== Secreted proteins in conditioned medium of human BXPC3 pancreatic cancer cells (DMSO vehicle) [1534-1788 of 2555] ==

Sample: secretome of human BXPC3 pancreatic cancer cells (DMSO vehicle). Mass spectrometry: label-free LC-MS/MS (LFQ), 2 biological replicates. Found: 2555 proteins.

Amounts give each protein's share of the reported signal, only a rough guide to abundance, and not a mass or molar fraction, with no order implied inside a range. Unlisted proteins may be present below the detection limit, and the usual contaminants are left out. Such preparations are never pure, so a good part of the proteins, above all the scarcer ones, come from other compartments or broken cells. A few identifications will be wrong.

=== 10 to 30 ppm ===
* ABI1 (Abl interactor 1): known location: cytoplasm and nucleus
* ACAA1 (3-ketoacyl-CoA thiolase, peroxisomal): known location: peroxisome
* ACAT1 (Acetyl-CoA acetyltransferase, mitochondrial): known location: mitochondrion
* ACOT7 (Cytosolic acyl coenzyme A thioester hydrolase): known location: cytoplasm and cytosol
* ACTBL2 (Beta-actin-like protein 2): known location: cytoplasm and cytoskeleton
* ACTR1A/ACTR1B (Alpha-centractin): known location: cytoplasm and cytoskeleton
* ADD1 (Alpha-adducin): known location: cytoplasm and cytoskeleton
* AJUBA (LIM domain-containing protein ajuba): known location: cytoplasm and cytoskeleton
* ALDH16A1 (Aldehyde dehydrogenase family 16 member A1)
* ANLN (Anillin): known location: nucleus and cytoplasm
* ANXA11 (Annexin A11): known location: cytoplasm and melanosome
* ANXA4 (Annexin A4): known location: zymogen granule membrane
* AP1G1 (AP-1 complex subunit gamma-1): known location: Golgi and cytoplasmic vesicle
* APOD (Apolipoprotein D): known location: secreted
* APRT (Adenine phosphoribosyltransferase): known location: cytoplasm
* ARID1A (AT-rich interactive domain-containing protein 1A): known location: nucleus
* ARL8B/ARL8A (ADP-ribosylation factor-like protein 8B): known location: late endosome membrane and lysosome
* ARPP19 (cAMP-regulated phosphoprotein 19): known location: cytoplasm
* ASPH (Aspartyl/asparaginyl beta-hydroxylase): known location: endoplasmic reticulum and sarcoplasmic reticulum membrane
* ATOX1 (Copper transport protein ATOX1)
* ATP6V1D (V-type proton ATPase subunit D): known location: membrane and cytoplasmic vesicle
* ATP6V1E1 (V-type proton ATPase subunit E 1): known location: apical cell membrane and cytoplasmic vesicle
* ATP6V1F (V-type proton ATPase subunit F): known location: cytoplasmic vesicle and secretory vesicle
* ATP6V1G1 (V-type proton ATPase subunit G 1): known location: apical cell membrane
* B3GNT2 (N-acetyllactosaminide beta-1,3-N-acetylglucosaminyltransferase 2): known location: Golgi
* B3GNT3 (N-acetyllactosaminide beta-1,3-N-acetylglucosaminyltransferase 3): known location: Golgi
* BAG6 (Large proline-rich protein BAG6): known location: cytoplasm and cytosol
* BCAS2 (Pre-mRNA-splicing factor SPF27): known location: nucleus and nucleolus
* BCCIP (BRCA2 and CDKN1A-interacting protein): known location: nucleus and cytoplasm
* BCL2L13 (Bcl-2-like protein 13): known location: mitochondrion and nucleus
* BLVRA (Biliverdin reductase A): known location: cytoplasm and cytosol
* BTN2A2/BTN2A1 (Butyrophilin subfamily 2 member A2): known location: membrane
* C11orf54 (Ester hydrolase C11orf54): known location: nucleus and cytoplasm
* CAB39 (Calcium-binding protein 39): known location: cytoplasm
* CASK (Peripheral plasma membrane protein CASK): known location: nucleus and cytoplasm
* CAVIN3 (Caveolae-associated protein 3): known location: cytoplasm and membrane
* CCDC6 (Coiled-coil domain-containing protein 6): known location: cytoplasm and cytoskeleton
* CD2AP (CD2-associated protein): known location: cytoplasm and cytoskeleton
* CDC5L (Cell division cycle 5-like protein): known location: nucleus and cytoplasm
* CFL2 (Cofilin-2): known location: nucleus and cytoplasm
* CHMP1A (Charged multivesicular body protein 1a): known location: cytoplasm and endosome membrane
* CHMP4A (Charged multivesicular body protein 4a): known location: cytoplasmic vesicle membrane and late endosome membrane
* CLSTN3 (Calsyntenin-3): known location: postsynaptic cell membrane and endoplasmic reticulum
* CNBP (CCHC-type zinc finger nucleic acid binding protein): known location: nucleus and cytoplasm
* COLGALT1 (Procollagen galactosyltransferase 1): known location: endoplasmic reticulum
* COPS2 (COP9 signalosome complex subunit 2): known location: cytoplasm and nucleus
* COPZ1 (Coatomer subunit zeta-1): known location: cytoplasm and Golgi
* CPNE3 (Copine-3): known location: nucleus and cytoplasm
* CPSF7 (Cleavage and polyadenylation specificity factor subunit 7): known location: nucleus and cytoplasm
* CREB1/CREM (Cyclic AMP-responsive element-binding protein 1): known location: nucleus
* CRTAP (Cartilage-associated protein): known location: secreted and extracellular space
* CSNK2A1/CSNK2A3 (Casein kinase II subunit alpha): known location: nucleus
* CTNNBL1 (Beta-catenin-like protein 1): known location: nucleus and cytoplasm
* CTSA (Lysosomal protective protein): known location: lysosome
* CTSV (Cathepsin L2): known location: lysosome
* CXADR (Coxsackievirus and adenovirus receptor): known location: cell membrane and basolateral cell membrane
* DCTD (Deoxycytidylate deaminase)
* DCUN1D1 (DCN1-like protein 1): known location: nucleus and cytoplasm
* DDX6 (Probable ATP-dependent RNA helicase DDX6): known location: cytoplasm and p-body
* DIABLO (Diablo IAP-binding mitochondrial protein): known location: mitochondrion and cytoplasm
* DPP9 (Dipeptidyl peptidase 9): known location: cytoplasm and cytosol
* DPYSL2 (Dihydropyrimidinase-related protein 2): known location: cytoplasm and cytosol
* ECE1 (Endothelin-converting enzyme 1): known location: cell membrane
* EDC4 (Enhancer of mRNA-decapping protein 4): known location: cytoplasm and p-body
* EDF1 (Endothelial differentiation-related factor 1): known location: cytoplasm and nucleus
* EHBP1L1 (EH domain-binding protein 1-like protein 1): known location: endosome
* EIF1AX/EIF1AY (Eukaryotic translation initiation factor 1A, X-chromosomal): known location: cytoplasm
* EIF4A2 (Eukaryotic initiation factor 4A-II)
* EIF4G3 (Eukaryotic translation initiation factor 4 gamma 3)
* EIF5 (Eukaryotic translation initiation factor 5): known location: cytoplasm
* ENDOD1 (Endonuclease domain-containing 1 protein): known location: secreted
* ERBIN (Erbin): known location: cell junction and hemidesmosome
* EXOSC8 (Exosome complex component RRP43): known location: cytoplasm and nucleus
* FAM120A (Constitutive coactivator of PPAR-gamma-like protein 1): known location: cytoplasm and cell membrane
* FAM136A (Protein FAM136A)
* FAM83H (Protein FAM83H): known location: cytoplasm and cytoskeleton
* FBP1 (Fructose-1,6-bisphosphatase 1)
* FERMT3 (Fermitin family homolog 3): known location: cell projection and podosome
* FKBP15 (FK506-binding protein 15): known location: cytoplasm and cell projection
* GCNT2 (N-acetyllactosaminide beta-1,6-N-acetylglucosaminyl-transferase): known location: Golgi
* GET3 (ATPase GET3): known location: cytoplasm and endoplasmic reticulum
* GIPC1 (PDZ domain-containing protein GIPC1): known location: cytoplasm and membrane
* GOLGA5 (Golgin subfamily A member 5): known location: Golgi
* GORASP2 (Golgi reassembly-stacking protein 2): known location: Golgi and endoplasmic reticulum
* GRSF1 (G-rich sequence factor 1): known location: mitochondrion and cytoplasm
* GSKIP (GSK3B-interacting protein): known location: cytoplasm and nucleus
* GSTM3 (Glutathione S-transferase Mu 3): known location: cytoplasm
* GTF2A2 (Transcription initiation factor IIA subunit 2): known location: nucleus
* GTF2I (General transcription factor II-I): known location: cytoplasm and nucleus
* HDGFL2 (Hepatoma-derived growth factor-related protein 2): known location: nucleus and cytoplasm
* HEBP1 (Heme-binding protein 1): known location: cytoplasm
* HES2 (Transcription factor HES-2): known location: nucleus
* HIRIP3 (HIRA-interacting protein 3): known location: nucleus
* HMGA2 (High mobility group protein HMGI-C): known location: nucleus
* HMGN2 (Non-histone chromosomal protein HMG-17): known location: nucleus and cytoplasm
* HMGN5 (High mobility group nucleosome-binding domain-containing protein 5): known location: nucleus
* HPDL (4-hydroxyphenylpyruvate dioxygenase-like protein): known location: mitochondrion
* HS6ST1/HS6ST2/HS6ST3 (Heparan-sulfate 6-O-sulfotransferase 1): known location: membrane
* HSPB8 (Heat shock protein beta-8): known location: cytoplasm and nucleus
* HYI (Putative hydroxypyruvate isomerase)
* IFT81 (Intraflagellar transport protein 81 homolog): known location: cell projection and cilium
* IGBP1 (Immunoglobulin-binding protein 1): known location: cytoplasm
* IMMT (MICOS complex subunit MIC60): known location: mitochondrion
* IMUP (Immortalization up-regulated protein): known location: nucleus
* INF2 (Inverted formin-2): known location: cytoplasm and perinuclear region
* IRF3 (Interferon regulatory factor 3): known location: cytoplasm and nucleus
* IVD (Isovaleryl-CoA dehydrogenase, mitochondrial): known location: mitochondrion
* JPT2 (Jupiter microtubule associated homolog 2): known location: cytoplasm and nucleus
* KIRREL1 (Kin of IRRE-like protein 1): known location: cell membrane
* KPNA2 (Importin subunit alpha-1): known location: cytoplasm and nucleus
* KPNA3 (Importin subunit alpha-4): known location: cytoplasm and nucleus
* LAMTOR2 (Ragulator complex protein LAMTOR2): known location: late endosome membrane and lysosome
* LANCL1 (Glutathione S-transferase LANCL1): known location: cytoplasm and cell membrane
* LIN7C/LIN7A (Protein lin-7 homolog C): known location: cell membrane and basolateral cell membrane
* LPXN (Leupaxin): known location: cytoplasm and cell junction
* LRPAP1 (Alpha-2-macroglobulin receptor-associated protein): known location: rough endoplasmic reticulum lumen and endoplasmic reticulum
* LSM4 (U6 snRNA-associated Sm-like protein LSm4): known location: nucleus
* LUM (Lumican): known location: secreted and extracellular space
* MAN1B1 (Endoplasmic reticulum mannosyl-oligosaccharide 1,2-alpha-mannosidase): known location: endoplasmic reticulum
* MAP2K2 (Dual specificity mitogen-activated protein kinase kinase 2): known location: cytoplasm and membrane
* MARS1 (Methionine--tRNA ligase, cytoplasmic): known location: cytoplasm and cytosol
* MEAK7 (MTOR-associated protein MEAK7): known location: membrane and cytoplasm
* MERTK (Tyrosine-protein kinase Mer): known location: cell membrane
* MFGE8 (Lactadherin): known location: membrane and secreted
* MGAT3 (Beta-1,4-mannosyl-glycoprotein 4-beta-N-acetylglucosaminyltransferase): known location: Golgi
* MRTO4 (mRNA turnover protein 4 homolog): known location: nucleus and nucleolus
* MTDH (Protein LYRIC): known location: endoplasmic reticulum and nucleus
* NANP (N-acylneuraminate-9-phosphatase)
* NAPA (Alpha-soluble NSF attachment protein): known location: cell membrane
* NAPG (Gamma-soluble NSF attachment protein): known location: membrane and Golgi
* NBL1 (Neuroblastoma suppressor of tumorigenicity 1): known location: secreted
* NCK1 (SH2/SH3 adapter protein NCK1): known location: cytoplasm and endoplasmic reticulum
* NHLRC2 (NHL repeat-containing protein 2): known location: cytoplasm and cytosol
* NIT1 (Deaminated glutathione amidase): known location: mitochondrion and cytoplasm
* NLN (Neurolysin, mitochondrial): known location: mitochondrion and cytoplasm
* NME3 (Nucleoside diphosphate kinase 3): known location: mitochondrion and cytoplasm
* NOL3 (Nucleolar protein 3): known location: nucleus and nucleolus
* NPEPL1 (Probable aminopeptidase NPEPL1)
* NUDT1 (Oxidized purine nucleoside triphosphate hydrolase): known location: cytoplasm and cytosol
* NUDT14 (Uridine diphosphate glucose pyrophosphatase NUDT14): known location: cytoplasm
* NUP133 (Nuclear pore complex protein Nup133): known location: nucleus and nuclear pore complex
* NUP54 (Nucleoporin p54): known location: nucleus and nuclear pore complex
* NUP98 (Nuclear pore complex protein Nup98-Nup96): known location: nucleus and nuclear pore complex
* OPTN (Optineurin): known location: cytoplasm and perinuclear region
* OSBP (Oxysterol-binding protein 1): known location: cytoplasm and cytosol
* PAIP1 (Polyadenylate-binding protein-interacting protein 1): known location: cytoplasm
* PALM (Paralemmin-1): known location: cell membrane and cell projection
* PATJ (InaD-like protein): known location: cell junction and tight junction
* PCDH20 (Protocadherin-20): known location: cell membrane
* PCDHB14 (Protocadherin beta-14): known location: cell membrane
* PFAS (Phosphoribosylformylglycinamidine synthase): known location: cytoplasm
* PGAM5 (Serine/threonine-protein phosphatase PGAM5, mitochondrial): known location: mitochondrion
* PGM3 (Phosphoacetylglucosamine mutase)
* PHLDB2 (Pleckstrin homology-like domain family B member 2): known location: cytoplasm and cell cortex
* PHPT1 (14 kDa phosphohistidine phosphatase): known location: cytoplasm
* PKLR (Pyruvate kinase PKLR)
* PLOD2 (Procollagen-lysine,2-oxoglutarate 5-dioxygenase 2): known location: rough endoplasmic reticulum membrane
* PLXDC2 (Plexin domain-containing protein 2): known location: membrane
* PMPCA (Mitochondrial-processing peptidase subunit alpha): known location: mitochondrion
* PMPCB (Mitochondrial-processing peptidase subunit beta): known location: mitochondrion
* PNN (Pinin): known location: nucleus and cell junction
* POLR2H (DNA-directed RNA polymerases I, II, and III subunit RPABC3): known location: nucleus and nucleolus
* PPHLN1 (Periphilin-1): known location: nucleus and cytoplasm
* PPIL4 (Peptidyl-prolyl cis-trans isomerase-like 4): known location: nucleus
* PPP4R2 (Serine/threonine-protein phosphatase 4 regulatory subunit 2): known location: cytoplasm and cytoskeleton
* PRCP (Lysosomal Pro-X carboxypeptidase): known location: lysosome
* PREP (Prolyl endopeptidase): known location: cytoplasm
* PRMT5 (Protein arginine N-methyltransferase 5): known location: cytoplasm and nucleus
* PRPF8 (Pre-mRNA-processing-splicing factor 8): known location: nucleus
* PSIP1 (PC4 and SFRS1-interacting protein): known location: nucleus
* PSMB8 (Proteasome subunit beta type-8): known location: cytoplasm and nucleus
* PSMD3 (26S proteasome non-ATPase regulatory subunit 3)
* PSMD8 (26S proteasome non-ATPase regulatory subunit 8)
* PSME3IP1 (PSME3-interacting protein): known location: nucleus
* PSPH (Phosphoserine phosphatase): known location: cytoplasm and cytosol
* PTGR2 (Prostaglandin reductase 2): known location: cytoplasm
* PTK2 (Focal adhesion kinase 1): known location: cell junction and focal adhesion
* PYGL (Glycogen phosphorylase, liver form): known location: cytoplasm and cytosol
* RABGGTA (Geranylgeranyl transferase type-2 subunit alpha)
* RABGGTB (Geranylgeranyl transferase type-2 subunit beta)
* RALA (Ras-related protein Ral-A): known location: cell membrane and cleavage furrow
* RALBP1 (RalA-binding protein 1): known location: cell membrane and cytoplasm
* RBBP9 (Serine hydrolase RBBP9)
* RBM12 (RNA-binding protein 12): known location: nucleus
* RBM12B (RNA-binding protein 12B)
* RBM4B/RBM4 (RNA-binding protein 4B): known location: nucleus and nucleolus
* RBMXL1 (RNA binding motif protein, X-linked-like-1): known location: nucleus
* REPS1 (RalBP1-associated Eps domain-containing protein 1): known location: membrane and clathrin-coated pit
* RMDN1 (Regulator of microtubule dynamics protein 1): known location: cytoplasm and cytoskeleton
* RNF2 (E3 ubiquitin-protein ligase RING2): known location: nucleus and cytoplasm
* RPA1 (Replication protein A 70 kDa DNA-binding subunit): known location: nucleus and pml body
* RPAP3 (RNA polymerase II-associated protein 3)
* RPIA (Ribose-5-phosphate isomerase)
* RPL15 (Large ribosomal subunit protein eL15): known location: cytoplasm
* RPL18 (Large ribosomal subunit protein eL18): known location: cytoplasm and cytosol
* RPL35 (Large ribosomal subunit protein uL29): known location: cytoplasm
* RPL35A (Large ribosomal subunit protein eL33): known location: cytoplasm
* RPL7A (Large ribosomal subunit protein eL8): known location: cytoplasm
* RPL8 (Large ribosomal subunit protein uL2): known location: cytoplasm
* RPL9 (Large ribosomal subunit protein uL6): known location: cytoplasm
* RPS14 (Small ribosomal subunit protein uS11): known location: cytoplasm and nucleus
* RPS6 (Small ribosomal subunit protein eS6): known location: cytoplasm and nucleus
* RTCB (RNA-splicing ligase RtcB homolog): known location: nucleus and cytoplasm
* SACS (Sacsin): known location: cytoplasm
* SAFB2 (Scaffold attachment factor B2): known location: cytoplasm and nucleus
* SARG (Specifically androgen-regulated gene protein): known location: cytoplasm
* SCPEP1 (Retinoid-inducible serine carboxypeptidase): known location: secreted
* SEC13 (Protein SEC13 homolog): known location: cytoplasmic vesicle and copii-coated vesicle membrane
* SEC23A (Protein transport protein Sec23A): known location: cytoplasmic vesicle and copii-coated vesicle membrane
* SEC23B (Protein transport protein Sec23B): known location: cytoplasmic vesicle and copii-coated vesicle membrane
* SEC24C (Protein transport protein Sec24C): known location: cytoplasmic vesicle and copii-coated vesicle membrane
* SEPTIN10 (Septin-10): known location: cytoplasm and cytoskeleton
* SHMT2 (Serine hydroxymethyltransferase, mitochondrial): known location: mitochondrion and cytoplasm
* SHTN1 (Shootin-1): known location: perikaryon and cell projection
* SIN3A (Paired amphipathic helix protein Sin3a): known location: nucleus and nucleolus
* SLTM (SAFB-like transcription modulator): known location: nucleus
* SLURP2/LYNX1 (Secreted Ly-6/uPAR domain-containing protein 2): known location: secreted
* SMARCA5 (SWI/SNF-related matrix-associated actin-dependent regulator of chromatin subfamily A member 5): known location: nucleus and chromosome
* SMNDC1 (Survival of motor neuron-related-splicing factor 30): known location: nucleus and cajal body
* SNAP23 (Synaptosomal-associated protein 23): known location: cell membrane and synapse
* SOD3 (Extracellular superoxide dismutase [Cu-Zn]): known location: secreted and extracellular space
* SORL1 (Sortilin-related receptor): known location: Golgi and endosome membrane
* SORT1 (Sortilin): known location: Golgi and endosome membrane
* SPOCK3 (Testican-3): known location: secreted and extracellular space
* SPRYD4 (SPRY domain-containing protein 4)
* SSH3 (Protein phosphatase Slingshot homolog 3): known location: cytoplasm and cytoskeleton
* STAT1 (Signal transducer and activator of transcription 1-alpha/beta): known location: cytoplasm and nucleus
* STK26 (Serine/threonine-protein kinase 26): known location: cytoplasm and Golgi
* SYAP1 (Synapse-associated protein 1): known location: cytoplasm and perinuclear region
* SYNJ2BP (Synaptojanin-2-binding protein): known location: mitochondrion
* TACC1 (Transforming acidic coiled-coil-containing protein 1): known location: cytoplasm and nucleus
* THYN1 (Thymocyte nuclear protein 1): known location: nucleus
* TIMM13 (Mitochondrial import inner membrane translocase subunit Tim13): known location: mitochondrion
* TIMM9 (Mitochondrial import inner membrane translocase subunit Tim9): known location: mitochondrion
* TKFC (Triokinase/FMN cyclase)
* TLE2/TLE4 (Transducin-like enhancer protein 2): known location: nucleus
* TMF1 (TATA element modulatory factor): known location: cytoplasm and nucleus
* TNFRSF1A (Tumor necrosis factor receptor superfamily member 1A): known location: cell membrane and Golgi
* TOR1AIP2 (Torsin-1A-interacting protein 2): known location: endoplasmic reticulum and nucleus
* TRAPPC3 (Trafficking protein particle complex subunit 3): known location: Golgi and endoplasmic reticulum
* TTN (Titin): known location: cytoplasm and nucleus
* TXNRD2 (Thioredoxin reductase 2, mitochondrial): known location: mitochondrion
* U2SURP (U2 snRNP-associated SURP motif-containing protein): known location: nucleus
* UBE2A (Ubiquitin-conjugating enzyme E2 A): known location: late endosome and lysosome
* UBL4A (Ubiquitin-like protein 4A): known location: cytoplasm and cytosol
* UBR7 (Putative E3 ubiquitin-protein ligase UBR7)
* UGDH (UDP-glucose 6-dehydrogenase)
* UROD (Uroporphyrinogen decarboxylase): known location: cytoplasm and cytosol
* VAMP3/VAMP2 (Vesicle-associated membrane protein 3): known location: early endosome membrane and recycling endosome membrane
* VARS1 (Valine--tRNA ligase)
* WBP11 (WW domain-binding protein 11): known location: nucleus and cytoplasm
* WDHD1 (WD repeat and HMG-box DNA-binding protein 1): known location: nucleus and nucleoplasm
* WFDC2 (WAP four-disulfide core domain protein 2): known location: secreted
* WNK1 (Serine/threonine-protein kinase WNK1): known location: cytoplasm and nucleus
* ZFP91 (E3 ubiquitin-protein ligase ZFP91): known location: nucleus